# Oleamide

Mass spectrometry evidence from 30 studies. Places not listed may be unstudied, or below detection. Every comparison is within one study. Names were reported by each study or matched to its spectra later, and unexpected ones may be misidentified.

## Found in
blood plasma (Homo sapiens) [4 studies]
blood serum (Homo sapiens) [3 studies]
blood serum (Mus musculus) [3 studies]
blood plasma (Rattus norvegicus) [2 studies]
eggs (Aedes albopictus) [1 study]
blood plasma (Bos taurus) [1 study]
mother bulb (Corydalis yanhusuo) [1 study]
son bulb (Corydalis yanhusuo) [1 study]
fruit (Eriobotrya japonica) [1 study]
feces (Felis catus) [1 study]
liver (Homo sapiens) [1 study]
feces (Homo sapiens) [1 study]
amniotic fluid (Homo sapiens) [1 study]
cerebellum (Homo sapiens) [1 study]
inferior temporal gyrus (Homo sapiens) [1 study]
glioblastoma neurospheres (Mus musculus) [1 study]
placenta (Mus musculus) [1 study]
bone marrow-derived macrophages (Mus musculus) [1 study]
cecal contents (Mus musculus with Clostridium sporogenes) [1 study]
feces (Mus musculus with Clostridium sporogenes) [1 study]
urine (Mus musculus) [1 study]
liver (Mus musculus) [1 study]
heart (Rattus norvegicus) [1 study]
liver (Rattus norvegicus) [1 study]
blood serum (Rattus norvegicus) [1 study]
gastrocnemius muscle (Rattus norvegicus) [1 study]
feces (Sus scrofa) [1 study]
feces (Sus scrofa with Escherichia coli) [1 study]
blood plasma (Tamiasciurus hudsonicus) [1 study]
cultured cells (Trypanosoma brucei brucei) [1 study]

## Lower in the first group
gallstone disease with Liver-Gallbladder Damp-Heat syndrome vs healthy — serum of adult humans with gallstone disease vs serum of adult humans — 1.7x (n=28)
FXTAS vs control — postmortem cerebellum of older adults — 2.1x (n=18)
grain-based chow vs low-fiber purified diet, both with anti-PD-1 — feces of female C57BL/6J mice bearing subcutaneous tumors — 54x (n=6)
high-cellulose purified diet vs low-fiber purified diet, both with anti-PD-1 — feces of female C57BL/6J mice bearing subcutaneous tumors — 9x (n=6)
high-cellulose purified diet with 1.9% inulin vs low-fiber purified diet, both with anti-PD-1 — feces of female C57BL/6J mice bearing subcutaneous tumors — 2.2x (n=6)
high-cellulose purified diet with 8% inulin vs low-fiber purified diet, both with anti-PD-1 — feces of female C57BL/6J mice bearing subcutaneous tumors — 9.6x (n=6)
maturity period vs expansion period — mother bulbs of field-grown Corydalis yanhusuo — 2.3x (n=3)